Neuroguidin (Ngdn), Mus musculus

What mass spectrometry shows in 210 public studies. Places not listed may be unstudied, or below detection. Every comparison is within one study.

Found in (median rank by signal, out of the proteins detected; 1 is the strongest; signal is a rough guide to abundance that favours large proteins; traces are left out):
Neuro-2a cells  rank 1600 of 6900 (3 studies, 1500 to 1900)
muscle stem cells  rank 1600 of 6900 (1 study)
BV-2 cells  rank 1600 of 6200 (3 studies, 1400 to 2800)
CD8+ T cells  rank 1700 of 6600 (13 studies, middle half 1500 to 2000)
lung adenocarcinoma cells  rank 1600 of 5500 (1 study)
gastruloids  rank 1600 of 5000 (1 study)
pluripotent stem cells  rank 2000 of 7000 (1 study)
BMA3.1A7 cells  rank 1800 of 5500 (1 study)
embryo  rank 1900 of 5700 (1 study)
fetal liver HSPCs  rank 1500 of 3800 (1 study)
lineage-negative bone marrow cells  rank 1600 of 4000 (1 study)
embryonic stem cells  rank 1800 of 5000 (24 studies, middle half 1400 to 2300)
head  rank 2000 of 5800 (1 study)
spermatogonia  rank 2000 of 5900 (2 studies, 1400 to 2700)
activated CD4+ T cells  rank 1800 of 4600 (2 studies, 1700 to 1900)
mIMCD-3 cells  rank 1900 of 5100 (2 studies, 1500 to 2200)
Th17 cells  rank 1800 of 4600 (2 studies, 1700 to 1900)
small cell lung cancer cells  rank 2000 of 5700 (1 study)
pancreatic cancer organoids  rank 1900 of 5100 (1 study)
Ba/F3 cells  rank 1900 of 4900 (3 studies, 1900 to 2800)
T cells  rank 2200 of 6100 (3 studies, 1100 to 2400)
LM3 cells  rank 2100 of 5800 (1 study)
kidney medullary cells  rank 1800 of 4200 (1 study)
naive CD4+ T cells  rank 1900 of 4200 (2 studies, 1600 to 2100)
CD4+ T cells  rank 2400 of 7100 (7 studies, 1400 to 3900)
Pfa1 embryonic fibroblasts  rank 1500 of 2800 (1 study)
preCFU-E bone marrow progenitors  rank 2000 of 4400 (1 study)
hepatoma cells  rank 2800 of 8600 (1 study)
blood progenitor cells  rank 2700 of 8300 (1 study)
CT26 cells  rank 1400 of 2100 (1 study)
Th2 cells  rank 2600 of 7200 (2 studies, 2100 to 3100)
J774A.1 cells  rank 2400 of 5900 (1 study)
LLC cells  rank 2300 of 5500 (1 study)
ovary  rank 2600 of 6900 (2 studies, 1300 to 4000)
neural stem cells  rank 2500 of 6200 (2 studies, 1600 to 3400)
MutuDC cells  rank 2600 of 6400 (1 study)
Pfa1 cells  rank 2100 of 4100 (1 study)
spermatocytes  rank 2700 of 7000 (1 study)
spleen T cells  rank 1900 of 3300 (1 study)
activated B cells  rank 2900 of 7800 (2 studies, 1600 to 4200)
lymph node T cells  rank 2800 of 7000 (1 study)
blastocyst  rank 2200 of 4400 (3 studies, 2200 to 2800)
mammary tumor cells  rank 1800 of 2700 (1 study)
cytotoxic T cells  rank 2800 of 6600 (5 studies, 2200 to 3000)
IMG microglial cells  rank 3100 of 7700 (2 studies, 2800 to 3300)
Hoxb8 progenitor cells  rank 2400 of 4800 (1 study)
CGR8 cells  rank 2700 of 6000 (1 study)
marginal zone B cells  rank 2500 of 4900 (1 study)
immortalized macrophages  rank 2500 of 4900 (1 study)
splenic marginal zone B cells  rank 2500 of 4900 (1 study)
MEF cells  rank 2600 of 5100 (1 study)
iKras PDAC cells  rank 2600 of 5100 (1 study)
NIH-3T3 cells  rank 2600 of 5300 (6 studies, 1700 to 3100)
B cells  rank 2500 of 4700 (2 studies, 2100 to 2900)
immortalized bone marrow-derived macrophages  rank 2600 of 5100 (3 studies, 1900 to 2700)
fibroblasts  rank 2900 of 6400 (2 studies, 2500 to 3400)
naive CD8+ T cells  rank 2500 of 4700 (2 studies, 1700 to 3400)
RAW264.7 cells  rank 2700 of 5100 (4 studies, 1800 to 2900)
E0771 cells  rank 2900 of 6000 (1 study)
colon epithelial cells  rank 2600 of 4700 (1 study)
pancreatic cancer cells  rank 3200 of 7100 (1 study)
primary myoblasts  rank 2700 of 5000 (2 studies, 1800 to 3600)
embryonic fibroblasts  rank 3000 of 6400 (15 studies, middle half 2200 to 4000)
Hepa 1-6 cells  rank 3000 of 6100 (2 studies, 2000 to 4000)
thymus  rank 3400 of 7900 (2 studies, 2600 to 4300)
small intestine epithelium  rank 2700 of 4900 (1 study)
preMegE bone marrow progenitors  rank 2600 of 4200 (1 study)
Y1 cells  rank 2300 of 3400 (1 study)
anterior presomitic mesoderm  rank 3400 of 7500 (1 study)
bone marrow inflammatory monocytes  rank 3300 of 6700 (1 study)
retinal progenitor cells  rank 2800 of 4700 (1 study)
induced regulatory T cells  rank 2500 of 3800 (1 study)
somites  rank 3500 of 7500 (1 study)
posterior presomitic mesoderm  rank 3500 of 7400 (1 study)
spleen B cells  rank 3200 of 5900 (2 studies, 2900 to 3400)
natural killer cells  rank 2800 of 4600 (2 studies, 2600 to 2900)
T-cell blasts  rank 2600 of 4100 (1 study)
CLU177 cells  rank 2700 of 4100 (1 study)
activated splenocytes  rank 3000 of 5000 (1 study)
peritoneal macrophages  rank 3600 of 6800 (1 study)
GT1-7 cells  rank 2800 of 4200 (1 study)
bone marrow monocytes  rank 2900 of 4200 (1 study)
kidney  rank 4300 of 8700 (2 studies, 2200 to 6400)
AML12 cells  rank 3400 of 5600 (2 studies, 2200 to 4700)
intestinal organoids  rank 3100 of 4600 (1 study)
peritoneal exudate cells  rank 3200 of 4700 (1 study)
ML-1 cells  rank 3900 of 7000 (1 study)
hematopoietic progenitor cells  rank 3900 of 6600 (1 study)
lung tumor  rank 3600 of 5500 (1 study)
MH22a cells  rank 4000 of 6300 (1 study)
AML cells  rank 3800 of 5600 (1 study)
C2C12 cells  rank 4400 of 7200 (1 study)
tenocytes  rank 4300 of 6200 (1 study)
spleen  rank 5000 of 8200 (6 studies, 1900 to 5700)
round spermatids  rank 4700 of 7000 (1 study)
testis  rank 5300 of 8900 (2 studies, 4200 to 6400)
liver  rank 5300 of 8600 (6 studies, 2100 to 5700)
retina  rank 5200 of 7700 (1 study)
pancreas  rank 5300 of 7900 (1 study)
primary neurons  rank 5800 of 9200 (1 study)
brain  rank 6400 of 11000 (1 study)
glomeruli  rank 6100 of 9700 (1 study)

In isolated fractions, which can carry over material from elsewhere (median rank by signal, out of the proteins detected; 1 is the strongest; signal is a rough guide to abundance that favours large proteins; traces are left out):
pluripotent stem cells, chromatin  rank 330 of 5600 (1 study)
embryonic stem cells, nucleus  rank 440 of 4900 (2 studies, 350 to 530)
embryonic stem cells, chromatin  rank 370 of 3500 (5 studies, 140 to 550)
early differentiated embryonic stem cells, chromatin  rank 580 of 4200 (1 study)
embryonic stem cells, mitotic chromosomes  rank 530 of 3100 (1 study)
leptotene/zygotene spermatocytes, chromatin  rank 400 of 1700 (1 study)
C2C12 cells, nucleus  rank 750 of 5800 (1 study)
epiblast stem cells, chromatin  rank 680 of 4000 (1 study)
mesothelial cells, membranes  rank 1000 of 3700 (1 study)
stem cells, chromatin  rank 1200 of 4600 (1 study)

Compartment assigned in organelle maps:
nucleus, non-chromatin  E14TG2a cells
nucleus  RAW264.7 cells

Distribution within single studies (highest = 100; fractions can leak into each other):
blastocyst 100, morula 70, 8-cell embryo 37, 4-cell embryo 20, down to late 2-cell embryo 8
BV-2 cells 100, microglia 71, cultured microglia 15
dorsal spinal cord 100, paw skin 28, dorsal root ganglion 9
fractions of neural stem cells: nucleus 100, whole 44, cytosol 35

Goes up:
primary B cells from mouse lymph nodes, activated in culture; LPS + IL-4 stimulation vs naive: 2.3x (n=3)
primary B cells from mouse lymph nodes; activated vs naive: 2.6x (n=3)
CD19+ B cells sorted from lymph nodes of adult C57BL/6 mice; LPS and IL-4 (24 h) vs naive: 1.6x (n=3)
splenic CD23+ B cells from mice, purified and stimulated in vitro; TLR9 ligand added vs none, in wild-type B cells stimulated with anti-IgM and anti-CD40: 1.3x (n=4)
B cells purified from lymph nodes of adult C57BL/6 mice; anti-CD40 (40 h) vs naive: 1.5x (n=3)
B cells purified from lymph nodes of adult C57BL/6 mice; anti-CD40 + IL-4 (40 h) vs naive: 2x (n=3)
B cells purified from lymph nodes of adult C57BL/6 mice; anti-IgM (40 h) vs naive: 1.8x (n=3)
B cells purified from lymph nodes of adult C57BL/6 mice; anti-IgM + anti-CD40 (40 h) vs naive: 2.1x (n=3); this study has 2 more such comparisons
blastocysts from C57BL/6J female x PWK/PhJ male mice, cultured in vitro from 8-cell embryos vs full-grown oocytes of C57BL/6J female mice; blastocyst vs full-grown oocyte: quantified only in Blastocyst (n=2)
sorted CD45-intermediate B220-intermediate IgM-negative pro- and pre-B cell precursors from bone marrow of mice; leukemia with heterozygous mutant IL7R vs control pro/pre-B cells: 1.9x (n=3)
sorted CD45-intermediate B220-intermediate IgM-negative pro- and pre-B cell precursors from bone marrow of mice; leukemia with homozygous mutant IL7R vs control pro/pre-B cells: 2x (n=3)
primary CD4+ T cells from mice transduced with an empty vector; CD3/CD28 activation for 24 h vs non-stimulated, empty vector: 1.6x (n=4)
primary CD4+ T cells from mice transduced with an empty vector; CD3/CD28 activation for 48 h vs non-stimulated, empty vector: 1.7x (n=4)
in vitro activated cytotoxic T lymphocytes from mouse, maintained in IL-2; Usp30 knockout vs wild type, both restimulated with anti-CD3 for 4.5 h plus cycloheximide: 1.5x (n=4)
mouse embryonic fibroblasts and early iPSC colonies during reprogramming with Yamanaka factors; CYLD-deficient vs wild-type, day 4 of reprogramming: 1.9x (n=3)
mouse embryonic fibroblasts and early iPSC colonies during reprogramming with Yamanaka factors; day 3 vs day 0 of reprogramming, wild-type: 1.9x (n=3)
mouse embryonic fibroblasts and early iPSC colonies during reprogramming with Yamanaka factors; day 3 vs day 0 of reprogramming, CYLD-deficient: 1.9x (n=3)
immortalized mouse macrophages (wild type); LPS (6 h) vs untreated: 1.6x (n=3)
immortalized mouse macrophages (wild type); LPS (24 h) vs untreated: 1.8x (n=3)
immortalized mouse macrophages with CRISPR MARCKS knockout; LPS (6 h) vs untreated, in MARCKS knockout cells: 1.9x (n=3)
immortalized mouse macrophages with CRISPR MARCKS knockout; LPS (24 h) vs untreated, in MARCKS knockout cells: 2.2x (n=3)
allograft tumors of mouse melanoma cells grown in C57BL/6 mice; Ndufs4 knockout vs non-targeting control: 1.4x (n=4)
mouse oocytes and preimplantation embryos; morula vs 8-cell embryo: 1.8x (n=3)
naive CD4+ T cells purified from spleens of mice; 24 h activation with anti-CD3/CD28 vs resting, young mice: 1.9x (n=3)
cultured NG2-positive pericytes from mouse skin; siRNA knockdown vs negative control siRNA: 1.7x (n=3)
preosteoclasts derived from mouse bone marrow cells cultured with M-CSF; RANKL vs no RANKL, both with M-CSF and arginine: quantified only in RANKL + Arg (n=4)

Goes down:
primary B cells from mouse lymph nodes, activated in culture; rapamycin vs no rapamycin, both with anti-IgM + anti-CD40 + IL-4: 1.6x (n=3)
membrane fraction of bone marrow cells from INR leukemic mice co-cultured with bone marrow endothelial cells; Compound 27 Elovl1 inhibitor (7 days) vs vehicle: 1.9x (n=3)
cultured Kras-driven mouse cancer cells (PMXS vector control line); 24 h starvation vs untreated: 1.4x (n=3)
cultured dorsal root ganglion explants of adult wild-type mice; oxaliplatin (50 uM, 48 h) vs vehicle: 1.7x (n=4)
cultured dorsal root ganglion explants of adult wild-type mice; oxaliplatin (25 uM, 48 h) vs vehicle: 2x (n=4)
mouse embryonic stem cell lines cultured in 2i medium without feeders; NOD vs B6 strain background: 1.3x (n=9)
mouse embryonic stem cell-derived gastruloids; 120 h vs 0 h: 1.8x (n=3)
mini-gut organoids grown from mouse Lgr5+ intestinal stem cells in Matrigel; differentiated enterocyte-like state (Wnt inhibition with IWP-2) vs crypt-like state (Wnt stimulation with CHIR99021): 3.8x (n=3)
mini-gut organoids grown in Matrigel from mouse Lgr5+ intestinal stem cells; differentiated (Wnt inhibition, IWP-2) vs crypt-like (Wnt stimulation, CHIR99021): 4x (n=3)
kidney of C57BL/6J mice; 4 weeks vs 1 week of age: 1.7x (n=10)
quiescent primary lung fibroblasts from mice, grown to confluence in culture; 450 mOsm/l medium vs 350 mOsm/l control, both at 37 °C: 1.4x (n=2)
quiescent primary lung fibroblasts from mice, grown to confluence in culture; 32 °C vs 37 °C, both in 350 mOsm/l medium: 1.6x (n=2)
sorted male germ cells from mouse testis; early diplotene vs late pachytene spermatocytes: 1.6x (n=3)

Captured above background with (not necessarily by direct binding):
mitotic lysate pellet of metaphase-arrested mouse E14Tg2a embryonic stem cells; flow-sorted mitotic chromosomes vs mitotic lysate pellet: 5.2x (n=3)
EU-RNA click-chemistry pull-downs from mouse embryonic stem cells; EU-labelled vs no-EU control, 0 h of NANOG degradation: quantified only in EU 0 h (n=3)
EU-RNA click-chemistry pull-downs from mouse embryonic stem cells; EU-labelled vs no-EU control, 2 h of NANOG degradation: quantified only in EU 2 h (n=3)
EU-RNA click-chemistry pull-downs from mouse embryonic stem cells; EU-labelled vs no-EU control, 6 h of NANOG degradation: quantified only in EU 6 h (n=3)
ChIP pull-downs of crosslinked chromatin from mouse liver; TRF2 ChIP vs IgG ChIP: quantified only in TRF2 ChIP (n=4)
anti-FLAG pull-downs from nuclear extracts of mouse P19 cells expressing Trnp1; FLAG-Trnp1 pull-down vs untagged Trnp1 control: 2.2x (n=3)
anti-EED pull-downs from mouse trophoblast stem cells; EED pull-down from wild-type vs Eed knockout cells: 2.2x (n=3)

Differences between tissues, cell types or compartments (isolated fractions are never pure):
Mus musculus; dorsal spinal cord vs dorsal root ganglia: 10x higher (n=6)
Mus musculus nuclear extract; kidney vs liver, ZT4: 1.9x lower (n=3)
mouse neural stem cells; nucleus vs whole cell input: 2.3x higher (n=4)
mouse neural stem cells; nucleus vs cytosol: 2.8x higher (n=4)
Mus musculus; preCFU-E vs preMegE, both wild type: 1.8x higher (n=3)

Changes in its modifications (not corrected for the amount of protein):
S142 phosphorylation (Q9DB96): quiescent primary lung fibroblasts from mice, grown to confluence in culture; 450 mOsm/l medium vs 350 mOsm/l control, both at 37 °C: 2x lower (n=2)
S204 phosphorylation (Q9DB96): mouse embryonic fibroblast lysate immobilized on beads, on-bead in vitro kinase assay; wild-type ULK1 vs kinase-dead ULK1: 18x higher (n=3)